## Small molecules identified in blood plasma of children about a year after Kawasaki disease

Kawasaki disease is an acute inflammation of medium-sized blood vessels in young children that can damage the coronary arteries. These plasma samples were taken in the convalescent phase, roughly a year after the illness, when the children are considered recovered. Phospholipids were removed from the plasma before reverse-phase liquid chromatography–mass spectrometry in positive ion mode, and compounds were named by matching fragment spectra to reference libraries.

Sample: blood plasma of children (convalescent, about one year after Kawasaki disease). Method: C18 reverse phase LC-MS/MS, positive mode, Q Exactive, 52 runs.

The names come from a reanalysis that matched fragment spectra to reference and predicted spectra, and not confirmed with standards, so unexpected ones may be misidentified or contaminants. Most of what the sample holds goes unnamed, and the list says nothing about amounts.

Arginine: seen in 42 of 52 runs; Uric acid: seen in 29 of 52 runs; Cortisol: seen in 28 of 52 runs; Indolelactic acid: seen in 26 of 52 runs; Phenylacetylglutamine: seen in 24 of 52 runs; Pantothenic acid: seen in 15 of 52 runs; Kynurenine: seen in 12 of 52 runs; Phenylacetylcarnitine: seen in 10 of 52 runs; Hypaphorine: seen in 5 of 52 runs.

Alongside endogenous metabolites such as arginine, uric acid, cortisol and kynurenine, several compounds reflect gut microbial metabolism: phenylacetylglutamine and phenylacetylcarnitine come from bacterial breakdown of phenylalanine, and indolelactic acid from tryptophan. Hypaphorine, which is found in legumes, most likely comes from the diet.